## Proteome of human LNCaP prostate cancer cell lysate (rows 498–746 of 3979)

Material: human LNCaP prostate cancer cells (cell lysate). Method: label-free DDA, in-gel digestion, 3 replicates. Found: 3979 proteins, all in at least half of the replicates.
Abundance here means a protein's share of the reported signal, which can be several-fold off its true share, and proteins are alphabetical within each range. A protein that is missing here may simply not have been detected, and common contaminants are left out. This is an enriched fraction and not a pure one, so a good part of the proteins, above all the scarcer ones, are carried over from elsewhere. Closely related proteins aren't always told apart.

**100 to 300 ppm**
  ABCE1, ATP-binding cassette sub-family E member 1 [P61221]	usual location: cytoplasm and mitochondrion
  ABCF1, ATP-binding cassette sub-family F member 1 [Q8NE71]	usual location: cytoplasm and nucleus
  ABCF3, ATP-binding cassette sub-family F member 3 [Q9NUQ8]
  ACADSB, Short/branched chain specific acyl-CoA dehydrogenase, mitochondrial [P45954]	usual location: mitochondrion
  ACO1, Cytoplasmic aconitate hydratase [P21399]	usual location: cytoplasm and cytosol
  ADAR, Double-stranded RNA-specific adenosine deaminase [P55265]	usual location: cytoplasm and nucleus
  AGRN, Agrin [O00468]	usual location: secreted and extracellular space
  AHCTF1, Protein ELYS [Q8WYP5]	usual location: cytoplasm and nucleus
  AHSA1, Activator of 90 kDa heat shock protein ATPase homolog 1 [O95433]	usual location: cytoplasm and cytosol
  AK2, Adenylate kinase 2, mitochondrial [P54819]	usual location: mitochondrion
  AKAP9, A-kinase anchor protein 9 [Q99996]	usual location: Golgi and cytoplasm
  ALDH6A1, Methylmalonate-semialdehyde/malonate-semialdehyde dehydrogenase [acylating], mitochondrial [Q02252]	usual location: mitochondrion
  ANPEP, Aminopeptidase N [P15144]	usual location: cell membrane
  ANXA11, Annexin A11 [P50995]	usual location: cytoplasm and melanosome
  ANXA7, Annexin A7 [P20073]
  AP1G1, AP-1 complex subunit gamma-1 [O43747]	usual location: Golgi and cytoplasmic vesicle
  AP2A1, AP-2 complex subunit alpha-1 [O95782]	usual location: cell membrane and membrane
  APMAP, Adipocyte plasma membrane-associated protein [Q9HDC9]	usual location: membrane
  ARCN1, Coatomer subunit delta [P48444]	usual location: cytoplasm and Golgi
  ARFGEF3, Brefeldin A-inhibited guanine nucleotide-exchange protein 3 [Q5TH69]	usual location: cytoplasm and cytoplasmic vesicle
  ARHGDIA, Rho GDP-dissociation inhibitor 1 [P52565]	usual location: cytoplasm
  ARL6IP5, PRA1 family protein 3 [O75915]	usual location: endoplasmic reticulum and cell membrane
  ARMC8, Armadillo repeat-containing protein 8 [Q8IUR7]	usual location: nucleus and cytoplasm
  ARPC1B, Actin-related protein 2/3 complex subunit 1B [O15143]	usual location: cytoplasm and cytoskeleton
  ASCC3, Activating signal cointegrator 1 complex subunit 3 [Q8N3C0]	usual location: nucleus and cytoplasm
  ASPH, Aspartyl/asparaginyl beta-hydroxylase [Q12797]	usual location: endoplasmic reticulum and sarcoplasmic reticulum membrane
  ATAD3A, ATPase family AAA domain-containing protein 3A [Q9NVI7]	usual location: mitochondrion
  ATP5F1C, ATP synthase F(1) complex subunit gamma, mitochondrial [P36542]	usual location: mitochondrion
  ATP5PB, ATP synthase peripheral stalk subunit b, mitochondrial [P24539]	usual location: mitochondrion
  BIRC6, Dual E2 ubiquitin-conjugating enzyme/E3 ubiquitin-protein ligase BIRC6 [Q9NR09]	usual location: Golgi and endosome
  BLVRA, Biliverdin reductase A [P53004]	usual location: cytoplasm and cytosol
  BLVRB, Flavin reductase (NADPH) [P30043]	usual location: cytoplasm
  BSG, Basigin [P35613]	usual location: melanosome and cell membrane
  BUB3, Mitotic checkpoint protein BUB3 [O43684]	usual location: nucleus and chromosome
  BZW1, eIF5-mimic protein 2 [Q7L1Q6]
  CACYBP, Calcyclin-binding protein [Q9HB71]	usual location: nucleus and cytoplasm
  CAP1, Adenylyl cyclase-associated protein 1 [Q01518]	usual location: cell membrane
  CAPZA1, F-actin-capping protein subunit alpha-1 [P52907]	usual location: cytoplasm and cytoskeleton
  CBR1, Carbonyl reductase [NADPH] 1 [P16152]	usual location: cytoplasm
  CBX3, Chromobox protein homolog 3 [Q13185]	usual location: nucleus
  CD2AP, CD2-associated protein [Q9Y5K6]	usual location: cytoplasm and cytoskeleton
  CDC37, Hsp90 co-chaperone Cdc37 [Q16543]	usual location: cytoplasm
  CERS2, Ceramide synthase 2 [Q96G23]	usual location: endoplasmic reticulum
  CLGN, Calmegin [O14967]	usual location: endoplasmic reticulum
  CORO1B, Coronin-1B [Q9BR76]	usual location: cytoplasm and cytoskeleton
  CPSF1, Cleavage and polyadenylation specificity factor subunit 1 [Q10570]	usual location: nucleus and nucleoplasm
  CPT1A, Carnitine O-palmitoyltransferase 1, liver isoform [P50416]	usual location: mitochondrion
  CPT2, Carnitine O-palmitoyltransferase 2, mitochondrial [P23786]	usual location: mitochondrion
  CSTF3, Cleavage stimulation factor subunit 3 [Q12996]	usual location: nucleus
  CTNND1, Catenin delta-1 [O60716]	usual location: cell junction and adherens junction
  CTPS1, CTP synthase 1 [P17812]	usual location: cytoplasm and cytosol
  CUL2, Cullin-2 [Q13617]	usual location: nucleus
  DCTN1, Dynactin subunit 1 [Q14203]	usual location: cytoplasm and cytoskeleton
  DCXR, L-xylulose reductase [Q7Z4W1]	usual location: membrane
  DDX19A, ATP-dependent RNA helicase DDX19A [Q9NUU7]	usual location: cytoplasm and nucleus
  DDX42, ATP-dependent RNA helicase DDX42 [Q86XP3]	usual location: cytoplasm and nucleus
  DDX6, Probable ATP-dependent RNA helicase DDX6 [P26196]	usual location: cytoplasm and p-body
  DHCR24, Delta(24)-sterol reductase [Q15392]	usual location: endoplasmic reticulum and Golgi
  DHCR7, 7-dehydrocholesterol reductase [Q9UBM7]	usual location: endoplasmic reticulum
  DIAPH1, Protein diaphanous homolog 1 [O60610]	usual location: cell membrane and cell projection
  DLST, Dihydrolipoyllysine-residue succinyltransferase component of 2-oxoglutarate dehydrogenase complex, mitochondrial [P36957]	usual location: mitochondrion and nucleus
  DNAJC13, DnaJ homolog subfamily C member 13 [O75165]	usual location: early endosome and early endosome membrane
  DNM2, Dynamin-2 [P50570]	usual location: cytoplasm and cytoskeleton
  EEA1, Early endosome antigen 1 [Q15075]	usual location: cytoplasm and early endosome membrane
  EEF1B2, Elongation factor 1-beta [P24534]
  EIF2A, Eukaryotic translation initiation factor 2A [Q9BY44]
  EIF3D, Eukaryotic translation initiation factor 3 subunit D [O15371]	usual location: cytoplasm
  EIF3E, Eukaryotic translation initiation factor 3 subunit E [P60228]	usual location: cytoplasm and nucleus
  EIF3F, Eukaryotic translation initiation factor 3 subunit F [O00303]	usual location: cytoplasm
  EIF3G, Eukaryotic translation initiation factor 3 subunit G [O75821]	usual location: cytoplasm and nucleus
  EIF3M, Eukaryotic translation initiation factor 3 subunit M [Q7L2H7]	usual location: cytoplasm
  EIF4A3, Eukaryotic initiation factor 4A-III [P38919]	usual location: nucleus and cytoplasm
  ELOVL1, Very long chain fatty acid elongase 1 [Q9BW60]	usual location: endoplasmic reticulum
  EMC1, ER membrane protein complex subunit 1 [Q8N766]	usual location: endoplasmic reticulum
  ERMP1, Endoplasmic reticulum metallopeptidase 1 [Q7Z2K6]	usual location: endoplasmic reticulum
  ERP44, Endoplasmic reticulum resident protein 44 [Q9BS26]	usual location: endoplasmic reticulum
  ETF1, Eukaryotic peptide chain release factor subunit 1 [P62495]	usual location: cytoplasm
  EWSR1, RNA-binding protein EWS [Q01844]	usual location: nucleus and cytoplasm
  FARSA, Phenylalanine--tRNA ligase alpha subunit [Q9Y285]	usual location: cytoplasm
  FAT1, Protocadherin Fat 1 [Q14517]	usual location: cell membrane and nucleus
  FLII, Protein flightless-1 homolog [Q13045]	usual location: nucleus and cytoplasm
  FUS, RNA-binding protein FUS [P35637]	usual location: nucleus
  G3BP1, Ras GTPase-activating protein-binding protein 1 [Q13283]	usual location: cytoplasm and cytosol
  G6PD, Glucose-6-phosphate 1-dehydrogenase [P11413]	usual location: cytoplasm and cytosol
  GAA, Lysosomal alpha-glucosidase [P10253]	usual location: lysosome
  GBF1, Golgi-specific brefeldin A-resistance guanine nucleotide exchange factor 1 [Q92538]	usual location: Golgi and endoplasmic reticulum
  GGCT, Gamma-glutamylcyclotransferase [O75223]
  GLO1, Lactoylglutathione lyase [Q04760]
  GRHPR, Glyoxylate reductase/hydroxypyruvate reductase [Q9UBQ7]
  GSTO1, Glutathione S-transferase omega-1 [P78417]	usual location: cytoplasm and cytosol
  H1-5, Histone H1.5 [P16401]	usual location: nucleus and chromosome
  HEATR1, HEAT repeat-containing protein 1 [Q9H583]	usual location: nucleus and nucleolus
  HECTD1, E3 ubiquitin-protein ligase HECTD1 [Q9ULT8]
  HEXB, Beta-hexosaminidase subunit beta [P07686]	usual location: lysosome and cytoplasmic vesicle
  HM13, Signal peptide peptidase [Q8TCT9]	usual location: endoplasmic reticulum and membrane
  HNRNPC, Heterogeneous nuclear ribonucleoproteins C1/C2 [P07910]	usual location: nucleus
  HNRNPL, Heterogeneous nuclear ribonucleoprotein L [P14866]	usual location: nucleus and nucleoplasm
  HSD17B10, 3-hydroxyacyl-CoA dehydrogenase type-2 [Q99714]	usual location: mitochondrion
  IDE, Insulin-degrading enzyme [P14735]	usual location: cytoplasm and cytosol
  IPO9, Importin-9 [Q96P70]	usual location: cytoplasm and nucleus
  ITGAV, Integrin alpha-V [P06756]	usual location: cell membrane and cell junction
  IVD, Isovaleryl-CoA dehydrogenase, mitochondrial [P26440]	usual location: mitochondrion
  KPNA2, Importin subunit alpha-1 [P52292]	usual location: cytoplasm and nucleus
  LAMC1, Laminin subunit gamma-1 [P11047]	usual location: secreted and extracellular space
  LARP1, La-related protein 1 [Q6PKG0]	usual location: cytoplasm and cytoplasmic granule
  LMAN1, Protein ERGIC-53 [P49257]	usual location: endoplasmic reticulum and Golgi
  LMAN2, Vesicular integral-membrane protein VIP36 [Q12907]	usual location: endoplasmic reticulum and Golgi
  LRRC47, Leucine-rich repeat-containing protein 47 [Q8N1G4]
  LRRC59, Leucine-rich repeat-containing protein 59 [Q96AG4]	usual location: microsome membrane and endoplasmic reticulum
  LRRFIP1, Leucine-rich repeat flightless-interacting protein 1 [Q32MZ4]	usual location: nucleus and cytoplasm
  MMP14, Matrix metalloproteinase-14 [P50281]	usual location: cell membrane and melanosome
  MRPS27, Small ribosomal subunit protein mS27 [Q92552]	usual location: cytoplasm and mitochondrion
  MTA2, Metastasis-associated protein MTA2 [O94776]	usual location: nucleus
  MTCH2, Mitochondrial carrier homolog 2 [Q9Y6C9]	usual location: mitochondrion
  MTDH, Protein LYRIC [Q86UE4]	usual location: endoplasmic reticulum and nucleus
  MTOR, Serine/threonine-protein kinase mTOR [P42345]	usual location: lysosome and endoplasmic reticulum
  MYCBP2, E3 ubiquitin-protein ligase MYCBP2 [O75592]	usual location: nucleus and cell projection
  NADK2, NAD kinase 2, mitochondrial [Q4G0N4]	usual location: mitochondrion
  NAMPT, Nicotinamide phosphoribosyltransferase [P43490]	usual location: nucleus and cytoplasm
  NAPA, Alpha-soluble NSF attachment protein [P54920]	usual location: cell membrane
  NASP, Nuclear autoantigenic sperm protein [P49321]	usual location: cytoplasm and nucleus
  NAT10, RNA cytidine acetyltransferase [Q9H0A0]	usual location: nucleus and nucleolus
  NCAM2, Neural cell adhesion molecule 2 [O15394]	usual location: cell membrane
  NCSTN, Nicastrin [Q92542]	usual location: membrane and cytoplasmic vesicle membrane
  NIBAN2, Protein Niban 2 [Q96TA1]	usual location: cytoplasm and cytosol
  NLN, Neurolysin, mitochondrial [Q9BYT8]	usual location: mitochondrion and cytoplasm
  NONO, Non-POU domain-containing octamer-binding protein [Q15233]	usual location: nucleus and nucleolus
  NOP2, 28S rRNA (cytosine(4447)-C(5))-methyltransferase [P46087]	usual location: nucleus and nucleolus
  NOP56, Nucleolar protein 56 [O00567]	usual location: nucleus and nucleolus
  NSUN2, RNA cytosine C(5)-methyltransferase NSUN2 [Q08J23]	usual location: nucleus and nucleolus
  NUDC, Nuclear migration protein nudC [Q9Y266]	usual location: cytoplasm and cytoskeleton
  NUDT21, Cleavage and polyadenylation specificity factor subunit 5 [O43809]	usual location: nucleus and cytoplasm
  NUP107, Nuclear pore complex protein Nup107 [P57740]	usual location: nucleus and nuclear pore complex
  NUP155, Nuclear pore complex protein Nup155 [O75694]	usual location: nucleus and nuclear pore complex
  OPA1, Dynamin-like GTPase OPA1, mitochondrial [O60313]	usual location: mitochondrion
  OTUB1, Ubiquitin thioesterase OTUB1 [Q96FW1]	usual location: cytoplasm
  PABPC4, Polyadenylate-binding protein 4 [Q13310]	usual location: cytoplasm
  PARK7, Parkinson disease protein 7 [Q99497]	usual location: cell membrane and cytoplasm
  PCBP1, Poly(rC)-binding protein 1 [Q15365]	usual location: nucleus and cytoplasm
  PDCD11, Protein RRP5 homolog [Q14690]	usual location: nucleus and nucleolus
  PDS5B, Sister chromatid cohesion protein PDS5 homolog B [Q9NTI5]	usual location: nucleus
  PFKP, ATP-dependent 6-phosphofructokinase, platelet type [Q01813]	usual location: cytoplasm
  PKP3, Plakophilin-3 [Q9Y446]	usual location: nucleus and cell junction
  PLOD1, Procollagen-lysine,2-oxoglutarate 5-dioxygenase 1 [Q02809]	usual location: rough endoplasmic reticulum membrane
  PLS3, Plastin-3 [P13797]	usual location: cytoplasm
  PNP, Purine nucleoside phosphorylase [P00491]	usual location: cytoplasm
  PNPT1, Polyribonucleotide nucleotidyltransferase 1, mitochondrial [Q8TCS8]	usual location: cytoplasm and mitochondrion
  PPA2, Inorganic pyrophosphatase 2, mitochondrial [Q9H2U2]	usual location: mitochondrion
  PPAT, Amidophosphoribosyltransferase [Q06203]
  PPP2R2A, Serine/threonine-protein phosphatase 2A 55 kDa regulatory subunit B alpha isoform [P63151]
  PRMT5, Protein arginine N-methyltransferase 5 [O14744]	usual location: cytoplasm and nucleus
  PRPF19, Pre-mRNA-processing factor 19 [Q9UMS4]	usual location: nucleus and nucleoplasm
  PRPS1, Ribose-phosphate pyrophosphokinase 1 [P60891]
  PSMA4, Proteasome subunit alpha type-4 [P25789]	usual location: cytoplasm and nucleus
  PSMA5, Proteasome subunit alpha type-5 [P28066]	usual location: cytoplasm and nucleus
  PSMB1, Proteasome subunit beta type-1 [P20618]	usual location: cytoplasm and nucleus
  PSMB6, Proteasome subunit beta type-6 [P28072]	usual location: cytoplasm and nucleus
  PSMC1, 26S proteasome regulatory subunit 4 [P62191]	usual location: cytoplasm and nucleus
  PSMC3, 26S proteasome regulatory subunit 6A [P17980]	usual location: cytoplasm and nucleus
  PSMC4, 26S proteasome regulatory subunit 6B [P43686]	usual location: cytoplasm and nucleus
  PSMC5, 26S proteasome regulatory subunit 8 [P62195]	usual location: cytoplasm and nucleus
  PSMD13, 26S proteasome non-ATPase regulatory subunit 13 [Q9UNM6]
  PSMD7, 26S proteasome non-ATPase regulatory subunit 7 [P51665]
  PSMD8, 26S proteasome non-ATPase regulatory subunit 8 [P48556]
  PTCD3, Small ribosomal subunit protein mS39 [Q96EY7]	usual location: mitochondrion
  PTGFRN, Prostaglandin F2 receptor negative regulator [Q9P2B2]	usual location: endoplasmic reticulum and Golgi
  RAB1A, Ras-related protein Rab-1A [P62820]	usual location: Golgi and endoplasmic reticulum
  RAB5C, Ras-related protein Rab-5C [P51148]	usual location: cell membrane and early endosome membrane
  RAB7A, Ras-related protein Rab-7a [P51149]	usual location: cytoplasmic vesicle and phagosome membrane
  RAD23B, UV excision repair protein RAD23 homolog B [P54727]	usual location: nucleus and cytoplasm
  RAD50, DNA repair protein RAD50 [Q92878]	usual location: nucleus and chromosome
  RANGAP1, Ran GTPase-activating protein 1 [P46060]	usual location: cytoplasm and nucleus
  RBBP7, Histone-binding protein RBBP7 [Q16576]	usual location: nucleus
  RBM39, RNA-binding protein 39 [Q14498]	usual location: nucleus
  RDH11, Retinol dehydrogenase 11 [Q8TC12]	usual location: endoplasmic reticulum
  RER1, Protein RER1 [O15258]	usual location: Golgi
  RPA1, Replication protein A 70 kDa DNA-binding subunit [P27694]	usual location: nucleus and pml body
  RPL11, Large ribosomal subunit protein uL5 [P62913]	usual location: nucleus and nucleolus
  RPL13A, Large ribosomal subunit protein uL13 [P40429]	usual location: cytoplasm
  RPL19, Large ribosomal subunit protein eL19 [P84098]	usual location: cytoplasm
  RPL22L1, Ribosomal protein eL22-like [Q6P5R6]
  RPL27A, Large ribosomal subunit protein uL15 [P46776]	usual location: cytoplasm
  RPL31, Large ribosomal subunit protein eL31 [P62899]	usual location: cytoplasm
  RPL35, Large ribosomal subunit protein uL29 [P42766]	usual location: cytoplasm
  RPL8, Large ribosomal subunit protein uL2 [P62917]	usual location: cytoplasm
  RPS11, Small ribosomal subunit protein uS17 [P62280]	usual location: cytoplasm and nucleus
  RPS15A, Small ribosomal subunit protein uS8 [P62244]	usual location: cytoplasm and nucleus
  RPS5, Small ribosomal subunit protein uS7 [P46782]	usual location: cytoplasm and nucleus
  RPS6KA3, Ribosomal protein S6 kinase alpha-3 [P51812]	usual location: nucleus and cytoplasm
  RTN3, Reticulon-3 [O95197]	usual location: endoplasmic reticulum and Golgi
  SAR1A, Small COPII coat GTPase SAR1A [Q9NR31]	usual location: endoplasmic reticulum and Golgi
  SART3, Spliceosome associated factor 3, U4/U6 recycling protein [Q15020]	usual location: nucleus and nucleoplasm
  SEC23A, Protein transport protein Sec23A [Q15436]	usual location: cytoplasmic vesicle and copii-coated vesicle membrane
  SEC23B, Protein transport protein Sec23B [Q15437]	usual location: cytoplasmic vesicle and copii-coated vesicle membrane
  SEC61A1, Protein transport protein Sec61 subunit alpha isoform 1 [P61619]	usual location: endoplasmic reticulum
  SEC63, Translocation protein SEC63 homolog [Q9UGP8]	usual location: endoplasmic reticulum
  SERPINB6, Serpin B6 [P35237]	usual location: cytoplasm
  SF3B2, Splicing factor 3B subunit 2 [Q13435]	usual location: nucleus
  SFXN3, Sideroflexin-3 [Q9BWM7]	usual location: mitochondrion
  SHTN1, Shootin-1 [A0MZ66]	usual location: perikaryon and cell projection
  SLC16A1, Monocarboxylate transporter 1 [P53985]	usual location: cell membrane and basolateral cell membrane
  SLC1A5, Neutral amino acid transporter B(0) [Q15758]	usual location: cell membrane and melanosome
  SLC25A13, Electrogenic aspartate/glutamate antiporter SLC25A13, mitochondrial [Q9UJS0]	usual location: mitochondrion
  SLC35B2, Adenosine 3'-phospho 5'-phosphosulfate transporter 1 [Q8TB61]	usual location: Golgi
  SMARCA5, SWI/SNF-related matrix-associated actin-dependent regulator of chromatin subfamily A member 5 [O60264]	usual location: nucleus and chromosome
  SMC1A, Structural maintenance of chromosomes protein 1A [Q14683]	usual location: nucleus and chromosome
  SMC4, Structural maintenance of chromosomes protein 4 [Q9NTJ3]	usual location: nucleus and cytoplasm
  SNRNP70, U1 small nuclear ribonucleoprotein 70 kDa [P08621]	usual location: nucleus and nucleoplasm
  SON, Protein SON [P18583]	usual location: nucleus
  SPTBN1, Spectrin beta chain, non-erythrocytic 1 [Q01082]	usual location: cytoplasm and cytoskeleton
  SQOR, Sulfide:quinone oxidoreductase, mitochondrial [Q9Y6N5]	usual location: mitochondrion
  SRP68, Signal recognition particle subunit SRP68 [Q9UHB9]	usual location: cytoplasm and nucleus
  SRP72, Signal recognition particle subunit SRP72 [O76094]	usual location: cytoplasm and endoplasmic reticulum
  SRSF1, Serine/arginine-rich splicing factor 1 [Q07955]	usual location: cytoplasm and nucleus
  SSRP1, FACT complex subunit SSRP1 [Q08945]	usual location: nucleus and nucleolus
  ST13, Hsc70-interacting protein [P50502]	usual location: cytoplasm
  STAT3, Signal transducer and activator of transcription 3 [P40763]	usual location: cytoplasm and nucleus
  STOML2, Stomatin-like protein 2, mitochondrial [Q9UJZ1]	usual location: cell membrane and mitochondrion
  SUCLG1, Succinate--CoA ligase [ADP/GDP-forming] subunit alpha, mitochondrial [P53597]	usual location: mitochondrion
  SUCLG2, Succinate--CoA ligase [GDP-forming] subunit beta, mitochondrial [Q96I99]	usual location: mitochondrion
  SUMO2, Small ubiquitin-related modifier 2 [P61956]	usual location: nucleus and pml body
  SUPT16H, FACT complex subunit SPT16 [Q9Y5B9]	usual location: nucleus and chromosome
  TAOK3, Serine/threonine-protein kinase TAO3 [Q9H2K8]	usual location: cytoplasm and cell membrane
  THOP1, Thimet oligopeptidase [P52888]	usual location: cytoplasm
  THRAP3, Thyroid hormone receptor-associated protein 3 [Q9Y2W1]	usual location: nucleus and nucleoplasm
  TMED10, Transmembrane emp24 domain-containing protein 10 [P49755]	usual location: endoplasmic reticulum and Golgi
  TMED9, Transmembrane emp24 domain-containing protein 9 [Q9BVK6]	usual location: endoplasmic reticulum and Golgi
  TMEM205, Transmembrane protein 205 [Q6UW68]	usual location: membrane
  TMEM33, Transmembrane protein 33 [P57088]	usual location: endoplasmic reticulum and melanosome
  TMPO, Lamina-associated polypeptide 2, isoform alpha [P42166]	usual location: nucleus and chromosome
  TOLLIP, Toll-interacting protein [Q9H0E2]	usual location: cytoplasm and endosome
  TOMM70, Mitochondrial import receptor subunit TOM70 [O94826]	usual location: mitochondrion
  TPM3, Tropomyosin alpha-3 chain [P06753]	usual location: cytoplasm and cytoskeleton
  TPP2, Tripeptidyl-peptidase 2 [P29144]	usual location: cytoplasm and nucleus
  TRIM25, E3 ubiquitin/ISG15 ligase TRIM25 [Q14258]	usual location: cytoplasm and stress granule
  TSG101, Tumor susceptibility gene 101 protein [Q99816]	usual location: cytoplasm and early endosome membrane
  TXNDC5, Thioredoxin domain-containing protein 5 [Q8NBS9]	usual location: endoplasmic reticulum
  UAP1, UDP-N-acetylhexosamine pyrophosphorylase [Q16222]	usual location: cytoplasm and cytosol
  UBE2N, Ubiquitin-conjugating enzyme E2 N [P61088]	usual location: nucleus and cytoplasm
  UMPS, Uridine 5'-monophosphate synthase [P11172]
  UNC45A, Protein unc-45 homolog A [Q9H3U1]	usual location: cytoplasm and perinuclear region
  VDAC3, Non-selective voltage-gated ion channel VDAC3 [Q9Y277]	usual location: mitochondrion and membrane
  VPS13A, Intermembrane lipid transfer protein VPS13A [Q96RL7]	usual location: mitochondrion and endoplasmic reticulum
  VPS13C, Intermembrane lipid transfer protein VPS13C [Q709C8]	usual location: mitochondrion and lipid droplet
  WASHC5, WASH complex subunit 5 [Q12768]	usual location: cytoplasm and cytosol
  XPO7, Exportin-7 [Q9UIA9]	usual location: cytoplasm and nucleus
  XPOT, Exportin-T [O43592]	usual location: nucleus and cytoplasm
  XRN2, 5'-3' exoribonuclease 2 [Q9H0D6]	usual location: nucleus and nucleolus
  YLPM1, YLP motif-containing protein 1 [P49750]	usual location: nucleus